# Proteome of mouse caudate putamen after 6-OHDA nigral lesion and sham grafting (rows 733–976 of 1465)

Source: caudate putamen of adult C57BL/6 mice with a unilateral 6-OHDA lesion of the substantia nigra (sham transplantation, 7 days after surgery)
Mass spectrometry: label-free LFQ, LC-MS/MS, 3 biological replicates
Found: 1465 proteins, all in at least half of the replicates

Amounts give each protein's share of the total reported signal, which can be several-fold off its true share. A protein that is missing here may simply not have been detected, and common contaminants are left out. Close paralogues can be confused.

Bsg (Basigin): 110 ppm; Ppid (Peptidyl-prolyl cis-trans isomerase D): 110 ppm; Ptk2b (Protein-tyrosine kinase 2-beta): 110 ppm, found in 2 of 3; Mpc2 (Mitochondrial pyruvate carrier 2): 110 ppm; Nherf1 (Na(+)/H(+) exchange regulatory cofactor NHE-RF1): 110 ppm; Dlg1 (Disks large homolog 1): 110 ppm; Dbnl (Drebrin-like protein): 110 ppm; Pdcd6ip (Programmed cell death 6-interacting protein): 110 ppm; Ndufa6 (NADH dehydrogenase [ubiquinone] 1 alpha subcomplex subunit 6): 110 ppm; Ppa2 (Inorganic pyrophosphatase 2, mitochondrial): 110 ppm; Septin2 (Septin-2): 110 ppm; Psmc2 (26S proteasome regulatory subunit 7): 110 ppm; Kcna2 (Potassium voltage-gated channel subfamily A member 2): 110 ppm.
Anp32a (Acidic leucine-rich nuclear phosphoprotein 32 family member A): 110 ppm, found in 2 of 3; Idh1 (Isocitrate dehydrogenase [NADP] cytoplasmic): 110 ppm; Bcat1 (Branched-chain-amino-acid aminotransferase, cytosolic): 110 ppm; Psma4 (Proteasome subunit alpha type-4): 110 ppm; Ndufc2 (NADH dehydrogenase [ubiquinone] 1 subunit C2): 110 ppm; Mapre2 (Microtubule-associated protein RP/EB family member 2): 110 ppm; Camk2d (Calcium/calmodulin-dependent protein kinase type II subunit delta): 110 ppm; Vat1 (Synaptic vesicle membrane protein VAT-1 homolog): 110 ppm; Ttyh1 (Protein tweety homolog 1): 110 ppm; Hyou1 (Hypoxia up-regulated protein 1): 110 ppm; Csnk2b (Casein kinase II subunit beta): 110 ppm; Lgalsl (Galectin-related protein): 100 ppm; Rock2 (Rho-associated protein kinase 2): 100 ppm.
Pcyox1 (Prenylcysteine oxidase 1): 100 ppm; Msn (Moesin): 100 ppm; Fth1 (Ferritin heavy chain): 100 ppm; Kif21a (Kinesin-like protein KIF21A): 100 ppm; Lin7a (Protein lin-7 homolog A): 100 ppm; Cttn (Src substrate cortactin): 100 ppm; Pals2 (Protein PALS2): 100 ppm; Ncam2 (Neural cell adhesion molecule 2): 100 ppm; Nf1 (Neurofibromin): 100 ppm; Cds2 (Phosphatidate cytidylyltransferase 2): 100 ppm; Eloc (Elongin-C): 100 ppm; Mtnd1 (NADH-ubiquinone oxidoreductase chain 1): 100 ppm; Mtnd5 (NADH-ubiquinone oxidoreductase chain 5): 100 ppm.
Ube2d2/Ube2d3/Ube2d2b (Ubiquitin-conjugating enzyme E2 D2): 100 ppm; Purb (Transcriptional regulator protein Pur-beta): 100 ppm; Gsk3b (Glycogen synthase kinase-3 beta): 100 ppm; Abi1 (Abl interactor 1): 99 ppm; Cplx1 (Complexin-1): 99 ppm; Ndufa7 (NADH dehydrogenase [ubiquinone] 1 alpha subcomplex subunit 7): 99 ppm; Dclk1 (Serine/threonine-protein kinase DCLK1): 99 ppm; Prps1/Prps2 (Ribose-phosphate pyrophosphokinase 1): 99 ppm; Syncrip (Heterogeneous nuclear ribonucleoprotein Q): 99 ppm; Tpm1 (Tropomyosin alpha-1 chain): 98 ppm; Ndufb6 (NADH dehydrogenase [ubiquinone] 1 beta subcomplex subunit 6): 98 ppm; Hnrnpdl (Heterogeneous nuclear ribonucleoprotein D-like): 98 ppm; Tollip (Toll-interacting protein): 98 ppm.
Hadhb (Trifunctional enzyme subunit beta, mitochondrial): 97 ppm; Necab2 (N-terminal EF-hand calcium-binding protein 2): 97 ppm; Pip5k1c (Phosphatidylinositol 4-phosphate 5-kinase type-1 gamma): 97 ppm; Snap47 (Synaptosomal-associated protein 47): 97 ppm; Nbea (Neurobeachin): 96 ppm; Csnk2a1 (Casein kinase II subunit alpha): 96 ppm; Slc1a4 (Neutral amino acid transporter A): 96 ppm; Gng4 (Guanine nucleotide-binding protein G(I)/G(S)/G(O) subunit gamma-4): 96 ppm; Lrpprc (Leucine-rich PPR motif-containing protein, mitochondrial): 96 ppm; Gpd1 (Glycerol-3-phosphate dehydrogenase [NAD(+)], cytoplasmic): 96 ppm; Vcl (Vinculin): 95 ppm; Oat (Ornithine aminotransferase, mitochondrial): 95 ppm; Gsn (Gelsolin): 95 ppm.
Xpo1 (Exportin-1): 94 ppm; Hnrnpm (Heterogeneous nuclear ribonucleoprotein M): 94 ppm; Ppp1cc (Serine/threonine-protein phosphatase PP1-gamma catalytic subunit): 94 ppm, found in 2 of 3; Cdk5 (Cyclin-dependent kinase 5): 94 ppm; Bphl (Serine hydrolase BPHL): 94 ppm; Mtarc2 (Mitochondrial amidoxime reducing component 2): 94 ppm; Arhgap1 (Rho GTPase-activating protein 1): 93 ppm; Atox1 (Copper transport protein ATOX1): 93 ppm; Khsrp (Far upstream element-binding protein 2): 93 ppm; Penk (Proenkephalin-A): 93 ppm; Ppp5c (Serine/threonine-protein phosphatase 5): 93 ppm; Lasp1 (LIM and SH3 domain protein 1): 93 ppm, found in 2 of 3; Mtx2 (Metaxin-2): 93 ppm.
Sptb (Spectrin beta chain, erythrocytic): 93 ppm; Map4 (Microtubule-associated protein 4): 92 ppm; Ppp1r9b (Neurabin-2): 92 ppm; Tomm22 (Mitochondrial import receptor subunit TOM22 homolog): 92 ppm; Yars1 (Tyrosine--tRNA ligase, cytoplasmic): 92 ppm; Wasf1 (Actin-binding protein WASF1): 92 ppm; Rps3a (Small ribosomal subunit protein eS1): 91 ppm; Kif2a (Kinesin-like protein KIF2A): 91 ppm; Fkbp2 (Peptidyl-prolyl cis-trans isomerase FKBP2): 91 ppm; Psma1 (Proteasome subunit alpha type-1): 91 ppm; Macroh2a1 (Core histone macro-H2A.1): 91 ppm; Hibadh (3-hydroxyisobutyrate dehydrogenase, mitochondrial): 91 ppm; Mapre1 (Microtubule-associated protein RP/EB family member 1): 91 ppm.
Dpp10 (Inactive dipeptidyl peptidase 10): 91 ppm; Cdc37 (Hsp90 co-chaperone Cdc37): 91 ppm; Maoa (Amine oxidase [flavin-containing] A): 91 ppm; Hapln1 (Hyaluronan and proteoglycan link protein 1): 90 ppm; Hagh (Hydroxyacylglutathione hydrolase, mitochondrial): 90 ppm; Ank3 (Ankyrin-3): 90 ppm; Coro1c (Coronin-1C): 89 ppm; Usp9x (Ubiquitin carboxyl-terminal hydrolase 9X): 89 ppm; Agk (Acylglycerol kinase, mitochondrial): 89 ppm; Sgta (Small glutamine-rich tetratricopeptide repeat-containing protein alpha): 89 ppm; Shank3 (SH3 and multiple ankyrin repeat domains protein 3): 88 ppm; Rnh1 (Ribonuclease inhibitor): 88 ppm; Atic (Bifunctional purine biosynthesis protein ATIC): 88 ppm.
Sfpq (Splicing factor, proline- and glutamine-rich): 88 ppm, found in 2 of 3; Cdh2 (Cadherin-2): 88 ppm; Prxl2a (Peroxiredoxin-like 2A): 87 ppm; Adss2 (Adenylosuccinate synthetase isozyme 2): 87 ppm; Cpne5 (Copine-5): 87 ppm; Ubqln1 (Ubiquilin-1): 87 ppm; Cldn11 (Claudin-11): 87 ppm; Ipo5 (Importin-5): 86 ppm; Psmb5 (Proteasome subunit beta type-5): 86 ppm; Sec22b (Vesicle-trafficking protein SEC22b): 86 ppm; Myo1d (Unconventional myosin-Id): 86 ppm; Mat2a (S-adenosylmethionine synthase isoform type-2): 86 ppm; Ppfia3 (Liprin-alpha-3): 85 ppm.
Kbtbd11 (Kelch repeat and BTB domain-containing protein 11): 85 ppm; Tardbp (TAR DNA-binding protein 43): 85 ppm; Ube2o ((E3-independent) E2 ubiquitin-conjugating enzyme UBE2O): 85 ppm; Txnl1 (Thioredoxin-like protein 1): 85 ppm; Rab18 (Ras-related protein Rab-18): 84 ppm; Pcbp2 (Poly(rC)-binding protein 2): 84 ppm; Adam23 (Disintegrin and metalloproteinase domain-containing protein 23): 84 ppm; Rnpep (Aminopeptidase B): 84 ppm; Ermn (Ermin): 84 ppm; Acot13 (Acyl-coenzyme A thioesterase 13): 83 ppm, found in 2 of 3; Carmil2 (Capping protein, Arp2/3 and myosin-I linker protein 2): 83 ppm; Camk2g (Calcium/calmodulin-dependent protein kinase type II subunit gamma): 83 ppm; Ppme1 (Protein phosphatase methylesterase 1): 82 ppm.
Me1 (NADP-dependent malic enzyme): 82 ppm; Vps26b (Vacuolar protein sorting-associated protein 26B): 82 ppm; Psma3 (Proteasome subunit alpha type-3): 82 ppm; Slc2a1 (Solute carrier family 2, facilitated glucose transporter member 1): 81 ppm; Cops2 (COP9 signalosome complex subunit 2): 81 ppm; Omg (Oligodendrocyte-myelin glycoprotein): 81 ppm, found in 2 of 3; Kctd12 (BTB/POZ domain-containing protein KCTD12): 80 ppm; Fam162a (Protein FAM162A): 80 ppm; Adk (Adenosine kinase): 80 ppm; Dnaja2 (DnaJ homolog subfamily A member 2): 80 ppm; Pacs1 (Phosphofurin acidic cluster sorting protein 1): 80 ppm; Coro2b (Coronin-2B): 79 ppm; Clasp2 (CLIP-associating protein 2): 79 ppm.
Ndrg4 (Protein NDRG4): 79 ppm; Gng12 (Guanine nucleotide-binding protein G(I)/G(S)/G(O) subunit gamma-12): 79 ppm; Ganab (Neutral alpha-glucosidase AB): 79 ppm; Me3 (NADP-dependent malic enzyme, mitochondrial): 79 ppm; Gna13 (Guanine nucleotide-binding protein subunit alpha-13): 79 ppm; Lmna (Prelamin-A/C): 79 ppm; Hnrnpab (Heterogeneous nuclear ribonucleoprotein A/B): 78 ppm; Iqsec1 (IQ motif and SEC7 domain-containing protein 1): 78 ppm; Hpcal1 (Hippocalcin-like protein 1): 78 ppm; Erlin2 (Erlin-2): 78 ppm; Sv2c (Synaptic vesicle glycoprotein 2C): 78 ppm, found in 2 of 3; Txnrd1 (Thioredoxin reductase 1, cytoplasmic): 78 ppm; Rps4x (Small ribosomal subunit protein eS4): 78 ppm.
Nrxn3 (Neurexin-3): 78 ppm; Ndufb11 (NADH dehydrogenase [ubiquinone] 1 beta subcomplex subunit 11, mitochondrial): 78 ppm; Gnas (Guanine nucleotide-binding protein G(s) subunit alpha isoforms short): 77 ppm; Dmtn (Dematin): 77 ppm; Pccb (Propionyl-CoA carboxylase beta chain, mitochondrial): 77 ppm; Psmd2 (26S proteasome non-ATPase regulatory subunit 2): 77 ppm; Uchl3/Uchl4 (Ubiquitin carboxyl-terminal hydrolase isozyme L3): 77 ppm; Auh (Methylglutaconyl-CoA hydratase, mitochondrial): 77 ppm; Lmnb2 (Lamin-B2): 77 ppm; Rbmx/Rbmxl1 (RNA-binding motif protein, X chromosome): 77 ppm; Cyria (CYFIP-related Rac1 interactor A): 76 ppm; Clic4 (Chloride intracellular channel protein 4): 76 ppm; Ppp2r5e (Serine/threonine-protein phosphatase 2A 56 kDa regulatory subunit epsilon isoform): 76 ppm.
Psmb2 (Proteasome subunit beta type-2): 76 ppm; Plpp3 (Phospholipid phosphatase 3): 76 ppm; Acp1 (Low molecular weight phosphotyrosine protein phosphatase): 75 ppm; Madd (MAP kinase-activating death domain protein): 75 ppm; Arl8a (ADP-ribosylation factor-like protein 8A): 75 ppm; Plppr4 (Phospholipid phosphatase-related protein type 4): 75 ppm; Rps28 (Small ribosomal subunit protein eS28): 75 ppm; Ndrg3 (Protein NDRG3): 75 ppm; Mff (Mitochondrial fission factor): 75 ppm; Phactr1 (Phosphatase and actin regulator 1): 75 ppm; Icam5 (Intercellular adhesion molecule 5): 75 ppm; Aldh9a1 (4-trimethylaminobutyraldehyde dehydrogenase): 74 ppm; Nebl (LIM zinc-binding domain-containing Nebulette): 74 ppm.
Pcca (Propionyl-CoA carboxylase alpha chain, mitochondrial): 74 ppm; Psmb3 (Proteasome subunit beta type-3): 74 ppm; Lonp1 (Lon protease homolog, mitochondrial): 74 ppm; Gucy1b1 (Guanylate cyclase soluble subunit beta-1): 73 ppm; Anks1b (Ankyrin repeat and sterile alpha motif domain-containing protein 1B): 73 ppm; Ppp1ca (Serine/threonine-protein phosphatase PP1-alpha catalytic subunit): 73 ppm, found in 2 of 3; Slc8a1 (Sodium/calcium exchanger 1): 72 ppm; Blmh (Bleomycin hydrolase): 72 ppm; Capns1 (Calpain small subunit 1): 72 ppm; Etfdh (Electron transfer flavoprotein-ubiquinone oxidoreductase, mitochondrial): 71 ppm; Trim2 (Tripartite motif-containing protein 2): 71 ppm; Dnaja1 (DnaJ homolog subfamily A member 1): 71 ppm; Gna11 (Guanine nucleotide-binding protein subunit alpha-11): 71 ppm.
Capn2 (Calpain-2 catalytic subunit): 71 ppm; Ube2l3 (Ubiquitin-conjugating enzyme E2 L3): 70 ppm, found in 2 of 3; Psmd1 (26S proteasome non-ATPase regulatory subunit 1): 70 ppm; Cops3 (COP9 signalosome complex subunit 3): 70 ppm; Atp6ap1 (V-type proton ATPase subunit S1): 69 ppm; Cops7a (COP9 signalosome complex subunit 7a): 69 ppm; Ahsa1 (Activator of 90 kDa heat shock protein ATPase homolog 1): 69 ppm; Ncs1 (Neuronal calcium sensor 1): 69 ppm; Sec13 (Protein SEC13 homolog): 68 ppm; Paics (Bifunctional phosphoribosylaminoimidazole carboxylase/phosphoribosylaminoimidazole succinocarboxamide synthetase): 68 ppm; Pls3 (Plastin-3): 68 ppm; Prep (Prolyl endopeptidase): 68 ppm; Usp14 (Ubiquitin carboxyl-terminal hydrolase 14): 68 ppm.
Ptpn5 (Tyrosine-protein phosphatase non-receptor type 5): 68 ppm; Enpp6 (Glycerophosphocholine cholinephosphodiesterase ENPP6): 67 ppm; C2cd2l (Phospholipid transfer protein C2CD2L): 67 ppm; Crk (Adapter molecule crk): 67 ppm; Nrn1 (Neuritin): 67 ppm; Impact (Protein IMPACT): 67 ppm, found in 2 of 3; App (Amyloid-beta precursor protein): 67 ppm; Rps9 (Small ribosomal subunit protein uS4): 66 ppm; Srsf1 (Serine/arginine-rich splicing factor 1): 66 ppm; Aifm1 (Apoptosis-inducing factor 1, mitochondrial): 66 ppm; Rgs6 (Regulator of G-protein signaling 6): 66 ppm; Gdap1 (Ganglioside-induced differentiation-associated protein 1): 66 ppm, found in 2 of 3; Cryz (Quinone oxidoreductase): 66 ppm.
Nap1l4 (Nucleosome assembly protein 1-like 4): 66 ppm; Vapb (Vesicle-associated membrane protein-associated protein B): 66 ppm; Iars2 (Isoleucine--tRNA ligase, mitochondrial): 65 ppm; Ddb1 (DNA damage-binding protein 1): 65 ppm; Wdr37 (WD repeat-containing protein 37): 65 ppm; Gdap1l1 (Ganglioside-induced differentiation-associated protein 1-like 1): 65 ppm; Rps17 (Small ribosomal subunit protein eS17): 65 ppm; Rgs7 (Regulator of G-protein signaling 7): 65 ppm; Uso1 (General vesicular transport factor p115): 65 ppm; Inpp1 (Inositol polyphosphate 1-phosphatase): 65 ppm; Rcn2 (Reticulocalbin-2): 64 ppm; Srm (Spermidine synthase): 64 ppm; Get3 (ATPase GET3): 64 ppm.
Ckap5 (Cytoskeleton-associated protein 5): 64 ppm; Ddx1 (ATP-dependent RNA helicase DDX1): 64 ppm; Sh3bgrl2 (SH3 domain-binding glutamic acid-rich-like protein 2): 64 ppm; Ak4 (Adenylate kinase 4, mitochondrial): 64 ppm; Cyb5a (Cytochrome b5): 64 ppm; Tmem30a (Cell cycle control protein 50A): 64 ppm; Septin4 (Septin-4): 64 ppm; Rps5 (Small ribosomal subunit protein uS7): 63 ppm; Flot1 (Flotillin-1): 63 ppm; Gmps (GMP synthase [glutamine-hydrolyzing]): 63 ppm.